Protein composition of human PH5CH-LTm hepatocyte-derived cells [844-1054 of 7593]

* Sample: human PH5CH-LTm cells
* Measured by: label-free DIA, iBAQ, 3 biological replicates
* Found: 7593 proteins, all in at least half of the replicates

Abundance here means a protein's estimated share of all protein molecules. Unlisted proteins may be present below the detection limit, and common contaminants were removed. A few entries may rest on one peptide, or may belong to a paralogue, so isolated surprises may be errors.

844. PAK2 – Serine/threonine-protein kinase PAK 2 [Q13177]; 100 ppm
845. PPP1R2 – Protein phosphatase inhibitor 2 [P41236]; 100 ppm
846. PFDN4 – Prefoldin subunit 4 [Q9NQP4]; 100 ppm
847. DLD – Dihydrolipoyl dehydrogenase, mitochondrial [P09622]; 100 ppm
848. CSDE1 – Cold shock domain-containing protein E1 [O75534]; 100 ppm
849. CLNS1A – Methylosome subunit pICln [P54105]; 100 ppm
850. HEBP1 – Heme-binding protein 1 [Q9NRV9]; 100 ppm
851. RRBP1 – Ribosome-binding protein 1 [Q9P2E9]; 100 ppm
852. CDK2 – Cyclin-dependent kinase 2 [P24941]; 100 ppm
853. RBM3 – RNA-binding protein 3 [P98179]; 100 ppm
854. PSAT1 – Phosphoserine aminotransferase [Q9Y617]; 100 ppm
855. DNAJA1 – DnaJ homolog subfamily A member 1 [P31689]; 100 ppm
856. DCTPP1 – dCTP pyrophosphatase 1 [Q9H773]; 100 ppm
857. CCN1 – CCN family member 1 [O00622]; 100 ppm
858. RAB14 – Ras-related protein Rab-14 [P61106]; 100 ppm
859. ARL3 – ADP-ribosylation factor-like protein 3 [P36405]; 100 ppm
860. CSNK2B – Casein kinase II subunit beta [P67870]; 100 ppm
861. FDPS – Farnesyl pyrophosphate synthase [P14324]; 100 ppm
862. MYO1C – Unconventional myosin-Ic [O00159]; 100 ppm
863. ANP32E – Acidic leucine-rich nuclear phosphoprotein 32 family member E [Q9BTT0]; 100 ppm
864. SLC25A11 – Mitochondrial 2-oxoglutarate/malate carrier protein [Q02978]; 100 ppm
865. MTDH – Protein LYRIC [Q86UE4]; 100 ppm
866. UBQLN1 – Ubiquilin-1 [Q9UMX0]; 100 ppm
867. PNN – Pinin [Q9H307]; 100 ppm
868. TIMM44 – Mitochondrial import inner membrane translocase subunit TIM44 [O43615]; 100 ppm
869. CFL2 – Cofilin-2 [Q9Y281]; 100 ppm
870. SRRM2 – Serine/arginine repetitive matrix protein 2 [Q9UQ35]; 99 ppm
871. PSMD9 – 26S proteasome non-ATPase regulatory subunit 9 [O00233]; 99 ppm
872. PSMD7 – 26S proteasome non-ATPase regulatory subunit 7 [P51665]; 99 ppm
873. MRTO4 – mRNA turnover protein 4 homolog [Q9UKD2]; 99 ppm
874. ATXN2L – Ataxin-2-like protein [Q8WWM7]; 99 ppm
875. CYC1 – Cytochrome c1, heme protein, mitochondrial [P08574]; 99 ppm
876. NAA15 – N-alpha-acetyltransferase 15, NatA auxiliary subunit [Q9BXJ9]; 99 ppm
877. GTF2I – General transcription factor II-I [P78347]; 99 ppm
878. AP2M1 – AP-2 complex subunit mu [Q96CW1]; 99 ppm
879. DAZAP1 – DAZ-associated protein 1 [Q96EP5]; 98 ppm
880. CHMP5 – Charged multivesicular body protein 5 [Q9NZZ3]; 98 ppm
881. ALDH18A1 – Delta-1-pyrroline-5-carboxylate synthase [P54886]; 98 ppm
882. RRM2 – Ribonucleoside-diphosphate reductase subunit M2 [P31350]; 98 ppm
883. PLP2 – Proteolipid protein 2 [Q04941]; 98 ppm
884. HK1 – Hexokinase-1 [P19367]; 98 ppm
885. RABIF – Guanine nucleotide exchange factor MSS4 [P47224]; 98 ppm
886. RRM1 – Ribonucleoside-diphosphate reductase large subunit [P23921]; 98 ppm
887. EIF4G2 – Eukaryotic translation initiation factor 4 gamma 2 [P78344]; 98 ppm
888. ARL2 – ADP-ribosylation factor-like protein 2 [P36404]; 98 ppm
889. LUC7L – Putative RNA-binding protein Luc7-like 1 [Q9NQ29]; 97 ppm
890. IDH2 – Isocitrate dehydrogenase [NADP], mitochondrial [P48735]; 97 ppm
891. COPA – Coatomer subunit alpha [P53621]; 97 ppm
892. HLA-B – HLA class I histocompatibility antigen, B alpha chain [P01889]; 97 ppm
893. ABRACL – Costars family protein ABRACL [Q9P1F3]; 97 ppm
894. DDX6 – Probable ATP-dependent RNA helicase DDX6 [P26196]; 97 ppm
895. AP2B1 – AP-2 complex subunit beta [P63010]; 97 ppm
896. ESYT1 – Extended synaptotagmin-1 [Q9BSJ8]; 97 ppm
897. GTF2F2 – General transcription factor IIF subunit 2 [P13984]; 97 ppm
898. PDCD6 – Programmed cell death protein 6 [O75340]; 97 ppm
899. RTRAF – RNA transcription, translation and transport factor protein [Q9Y224]; 97 ppm
900. PFAS – Phosphoribosylformylglycinamidine synthase [O15067]; 97 ppm
901. UBE2S – Ubiquitin-conjugating enzyme E2 S [Q16763]; 96 ppm
902. UQCRC2 – Cytochrome b-c1 complex subunit 2, mitochondrial [P22695]; 96 ppm
903. DYNC1I2 – Cytoplasmic dynein 1 intermediate chain 2 [Q13409]; 95 ppm
904. ARPC5L – Actin-related protein 2/3 complex subunit 5-like protein [Q9BPX5]; 95 ppm
905. GRPEL1 – GrpE protein homolog 1, mitochondrial [Q9HAV7]; 95 ppm
906. PSPC1 – Paraspeckle component 1 [Q8WXF1]; 95 ppm
907. ACTA1 – Actin, alpha skeletal muscle [P68133]; 95 ppm
908. SARS1 – Serine--tRNA ligase, cytoplasmic [P49591]; 95 ppm
909. TOP2A – DNA topoisomerase 2-alpha [P11388]; 95 ppm
910. TSN – Translin [Q15631]; 95 ppm
911. CBR3 – Carbonyl reductase [NADPH] 3 [O75828]; 95 ppm
912. MPDU1 – Mannose-P-dolichol utilization defect 1 protein [O75352]; 95 ppm
913. PPIH – Peptidyl-prolyl cis-trans isomerase H [O43447]; 95 ppm
914. MYOF – Myoferlin [Q9NZM1]; 95 ppm
915. MAT2B – Methionine adenosyltransferase 2 subunit beta [Q9NZL9]; 94 ppm
916. ARPC2 – Actin-related protein 2/3 complex subunit 2 [O15144]; 94 ppm
917. CDC5L – Cell division cycle 5-like protein [Q99459]; 94 ppm
918. FARSB – Phenylalanine--tRNA ligase beta subunit [Q9NSD9]; 94 ppm
919. CHTOP – Chromatin target of PRMT1 protein [Q9Y3Y2]; 94 ppm
920. EIF1 – Eukaryotic translation initiation factor 1 [P41567]; 94 ppm
921. PSIP1 – PC4 and SFRS1-interacting protein [O75475]; 94 ppm
922. NENF – Neudesin [Q9UMX5]; 94 ppm
923. PFN2 – Profilin-2 [P35080]; 94 ppm
924. NPC2 – NPC intracellular cholesterol transporter 2 [P61916]; 94 ppm
925. TP53 – Cellular tumor antigen p53 [P04637]; 94 ppm
926. TFG – Protein TFG [Q92734]; 94 ppm
927. THRAP3 – Thyroid hormone receptor-associated protein 3 [Q9Y2W1]; 93 ppm
928. EXOSC6 – Exosome complex component MTR3 [Q5RKV6]; 93 ppm
929. UBA2 – SUMO-activating enzyme subunit 2 [Q9UBT2]; 93 ppm
930. CTPS1 – CTP synthase 1 [P17812]; 93 ppm
931. TIMM13 – Mitochondrial import inner membrane translocase subunit Tim13 [Q9Y5L4]; 93 ppm
932. UAP1 – UDP-N-acetylhexosamine pyrophosphorylase [Q16222]; 93 ppm
933. DDX1 – ATP-dependent RNA helicase DDX1 [Q92499]; 93 ppm
934. GPS1 – COP9 signalosome complex subunit 1 [Q13098]; 93 ppm
935. UBE2C – Ubiquitin-conjugating enzyme E2 C [O00762]; 93 ppm
936. EBNA1BP2 – Probable rRNA-processing protein EBP2 [Q99848]; 92 ppm
937. DPP3 – Dipeptidyl peptidase 3 [Q9NY33]; 92 ppm
938. DDX46 – Probable ATP-dependent RNA helicase DDX46 [Q7L014]; 92 ppm
939. GCLM – Glutamate--cysteine ligase regulatory subunit [P48507]; 92 ppm
940. PSMD12 – 26S proteasome non-ATPase regulatory subunit 12 [O00232]; 92 ppm
941. SNRPF – Small nuclear ribonucleoprotein F [P62306]; 92 ppm
942. SLC25A24 – Mitochondrial adenyl nucleotide antiporter SLC25A24 [Q6NUK1]; 92 ppm
943. EMG1 – Ribosomal RNA small subunit methyltransferase NEP1 [Q92979]; 91 ppm
944. BAG6 – Large proline-rich protein BAG6 [P46379]; 91 ppm
945. LARS1 – Leucine--tRNA ligase, cytoplasmic [Q9P2J5]; 91 ppm
946. YARS1 – Tyrosine--tRNA ligase, cytoplasmic [P54577]; 91 ppm
947. DHFR – Dihydrofolate reductase [P00374]; 91 ppm
948. TIA1 – Cytotoxic granule associated RNA binding protein TIA1 [P31483]; 91 ppm
949. ACADM – Medium-chain specific acyl-CoA dehydrogenase, mitochondrial [P11310]; 91 ppm
950. HMGA2 – High mobility group protein HMGI-C [P52926]; 90 ppm
951. FARSA – Phenylalanine--tRNA ligase alpha subunit [Q9Y285]; 90 ppm
952. ANXA4 – Annexin A4 [P09525]; 90 ppm
953. TMEM33 – Transmembrane protein 33 [P57088]; 90 ppm
954. SCRN1 – Secernin-1 [Q12765]; 90 ppm
955. COPB2 – Coatomer subunit beta' [P35606]; 90 ppm
956. CAD – Multifunctional protein CAD [P27708]; 90 ppm
957. CAPN2 – Calpain-2 catalytic subunit [P17655]; 90 ppm
958. CSTF2 – Cleavage stimulation factor subunit 2 [P33240]; 90 ppm
959. NDUFB11 – NADH dehydrogenase [ubiquinone] 1 beta subcomplex subunit 11, mitochondrial [Q9NX14]; 89 ppm
960. LUC7L2 – Putative RNA-binding protein Luc7-like 2 [Q9Y383]; 89 ppm
961. HYOU1 – Hypoxia up-regulated protein 1 [Q9Y4L1]; 89 ppm
962. PGAM5 – Serine/threonine-protein phosphatase PGAM5, mitochondrial [Q96HS1]; 89 ppm
963. RPN2 – Dolichyl-diphosphooligosaccharide--protein glycosyltransferase subunit 2 [P04844]; 89 ppm
964. ABCF1 – ATP-binding cassette sub-family F member 1 [Q8NE71]; 89 ppm
965. PEPD – Xaa-Pro dipeptidase [P12955]; 89 ppm
966. PITPNB – Phosphatidylinositol transfer protein beta isoform [P48739]; 89 ppm
967. PYGL – Glycogen phosphorylase, liver form [P06737]; 89 ppm
968. MCTS1 – Malignant T-cell-amplified sequence 1 [Q9ULC4]; 88 ppm
969. ERP44 – Endoplasmic reticulum resident protein 44 [Q9BS26]; 88 ppm
970. ESD – S-formylglutathione hydrolase [P10768]; 88 ppm
971. TIAL1 – Nucleolysin TIAR [Q01085]; 88 ppm
972. GIPC1 – PDZ domain-containing protein GIPC1 [O14908]; 88 ppm
973. NDUFB10 – NADH dehydrogenase [ubiquinone] 1 beta subcomplex subunit 10 [O96000]; 88 ppm
974. COX5A – Cytochrome c oxidase subunit 5A, mitochondrial [P20674]; 88 ppm
975. TK1 – Thymidine kinase, cytosolic [P04183]; 88 ppm
976. IGF2BP1 – Insulin-like growth factor 2 mRNA-binding protein 1 [Q9NZI8]; 88 ppm
977. MRPL12 – Large ribosomal subunit protein bL12m [P52815]; 88 ppm
978. SRRT – Serrate RNA effector molecule homolog [Q9BXP5]; 88 ppm
979. IPO7 – Importin-7 [O95373]; 87 ppm
980. DECR1 – 2,4-dienoyl-CoA reductase [(3E)-enoyl-CoA-producing], mitochondrial [Q16698]; 87 ppm
981. TMEM43 – Transmembrane protein 43 [Q9BTV4]; 87 ppm
982. PAFAH1B1 – Platelet-activating factor acetylhydrolase IB subunit beta [P43034]; 87 ppm
983. LSM5 – U6 snRNA-associated Sm-like protein LSm5 [Q9Y4Y9]; 87 ppm
984. NOP58 – Nucleolar protein 58 [Q9Y2X3]; 87 ppm
985. NMT1 – Glycylpeptide N-tetradecanoyltransferase 1 [P30419]; 86 ppm
986. MRPS28 – Small ribosomal subunit protein bS1m [Q9Y2Q9]; 86 ppm
987. PABPC4 – Polyadenylate-binding protein 4 [Q13310]; 86 ppm
988. PSMD8 – 26S proteasome non-ATPase regulatory subunit 8 [P48556]; 86 ppm
989. GSPT1 – Eukaryotic peptide chain release factor GTP-binding subunit ERF3A [P15170]; 86 ppm
990. QARS1 – Glutamine--tRNA ligase [P47897]; 86 ppm
991. GABARAPL2 – Gamma-aminobutyric acid receptor-associated protein-like 2 [P60520]; 86 ppm
992. SQSTM1 – Sequestosome-1 [Q13501]; 86 ppm
993. PPP1R14B – Protein phosphatase 1 regulatory subunit 14B [Q96C90]; 86 ppm
994. DFFA – DNA fragmentation factor subunit alpha [O00273]; 86 ppm
995. SMC2 – Structural maintenance of chromosomes protein 2 [O95347]; 86 ppm
996. CHCHD2 – Coiled-coil-helix-coiled-coil-helix domain-containing protein 2 [Q9Y6H1]; 85 ppm
997. TIMM9 – Mitochondrial import inner membrane translocase subunit Tim9 [Q9Y5J7]; 85 ppm
998. CRYZ – Quinone oxidoreductase [Q08257]; 85 ppm
999. RBPMS – RNA-binding protein with multiple splicing [Q93062]; 85 ppm
1000. ACADVL – Very long-chain specific acyl-CoA dehydrogenase, mitochondrial [P49748]; 85 ppm
1001. FBL – rRNA 2'-O-methyltransferase fibrillarin [P22087]; 85 ppm
1002. NUP58 – Nucleoporin p58/p45 [Q9BVL2]; 85 ppm
1003. SDHB – Succinate dehydrogenase [ubiquinone] iron-sulfur subunit, mitochondrial [P21912]; 84 ppm
1004. LSM4 – U6 snRNA-associated Sm-like protein LSm4 [Q9Y4Z0]; 84 ppm
1005. DBNL – Drebrin-like protein [Q9UJU6]; 84 ppm
1006. SERPINB6 – Serpin B6 [P35237]; 84 ppm
1007. ARPC1B – Actin-related protein 2/3 complex subunit 1B [O15143]; 84 ppm
1008. YKT6 – Synaptobrevin homolog YKT6 [O15498]; 84 ppm
1009. DNAJC7 – DnaJ homolog subfamily C member 7 [Q99615]; 84 ppm
1010. SBDS – Ribosome maturation protein SBDS [Q9Y3A5]; 83 ppm
1011. SSR3 – Translocon-associated protein subunit gamma [Q9UNL2]; 83 ppm
1012. LAMP2 – Lysosome-associated membrane glycoprotein 2 [P13473]; 83 ppm
1013. PPP1CB – Serine/threonine-protein phosphatase PP1-beta catalytic subunit [P62140]; 83 ppm
1014. MAD2L1 – Mitotic spindle assembly checkpoint protein MAD2A [Q13257]; 83 ppm
1015. NAMPT – Nicotinamide phosphoribosyltransferase [P43490]; 83 ppm
1016. PHF5A – PHD finger-like domain-containing protein 5A [Q7RTV0]; 83 ppm
1017. NAA10 – N-alpha-acetyltransferase 10 [P41227]; 83 ppm
1018. TCERG1 – Transcription elongation regulator 1 [O14776]; 83 ppm
1019. PPP1CC – Serine/threonine-protein phosphatase PP1-gamma catalytic subunit [P36873]; 83 ppm
1020. AP2S1 – AP-2 complex subunit sigma [P53680]; 82 ppm
1021. SCP2 – Sterol carrier protein 2 [P22307]; 82 ppm
1022. EHD3 – EH domain-containing protein 3 [Q9NZN3]; 82 ppm
1023. VPS29 – Vacuolar protein sorting-associated protein 29 [Q9UBQ0]; 82 ppm
1024. PRMT5 – Protein arginine N-methyltransferase 5 [O14744]; 81 ppm
1025. PSMD5 – 26S proteasome non-ATPase regulatory subunit 5 [Q16401]; 81 ppm
1026. SRPRB – Signal recognition particle receptor subunit beta [Q9Y5M8]; 81 ppm
1027. ACOT13 – Acyl-coenzyme A thioesterase 13 [Q9NPJ3]; 81 ppm
1028. FUBP3 – Far upstream element-binding protein 3 [Q96I24]; 81 ppm
1029. SH3BGRL – Adapter SH3BGRL [O75368]; 80 ppm
1030. UPF1 – Regulator of nonsense transcripts 1 [Q92900]; 80 ppm
1031. SLC1A5 – Neutral amino acid transporter B(0) [Q15758]; 80 ppm
1032. RPL37A – Large ribosomal subunit protein eL43 [P61513]; 80 ppm
1033. NUP93 – Nuclear pore complex protein Nup93 [Q8N1F7]; 80 ppm
1034. BTF3 – Transcription factor BTF3 [P20290]; 80 ppm
1035. POR – NADPH--cytochrome P450 reductase [P16435]; 80 ppm
1036. AP1M1 – AP-1 complex subunit mu-1 [Q9BXS5]; 80 ppm
1037. REEP5 – Receptor expression-enhancing protein 5 [Q00765]; 80 ppm
1038. GSS – Glutathione synthetase [P48637]; 80 ppm
1039. ACO2 – Aconitate hydratase, mitochondrial [Q99798]; 79 ppm
1040. MTA2 – Metastasis-associated protein MTA2 [O94776]; 79 ppm
1041. PALLD – Palladin [Q8WX93]; 79 ppm
1042. SCAMP3 – Secretory carrier-associated membrane protein 3 [O14828]; 79 ppm
1043. GMFB – Glia maturation factor beta [P60983]; 79 ppm
1044. PTPA – Serine/threonine-protein phosphatase 2A activator [Q15257]; 79 ppm
1045. TXNDC9 – Thioredoxin domain-containing protein 9 [O14530]; 79 ppm
1046. MVP – Major vault protein [Q14764]; 79 ppm
1047. SNW1 – SNW domain-containing protein 1 [Q13573]; 79 ppm
1048. ATP6V1A – V-type proton ATPase catalytic subunit A [P38606]; 78 ppm
1049. XRN2 – 5'-3' exoribonuclease 2 [Q9H0D6]; 78 ppm
1050. CCAR2 – Cell cycle and apoptosis regulator protein 2 [Q8N163]; 78 ppm
1051. YBX3 – Y-box-binding protein 3 [P16989]; 78 ppm
1052. LSM2 – U6 snRNA-associated Sm-like protein LSm2 [Q9Y333]; 78 ppm
1053. CAPG – Macrophage-capping protein [P40121]; 78 ppm
1054. MRPS7 – Small ribosomal subunit protein uS7m [Q9Y2R9]; 78 ppm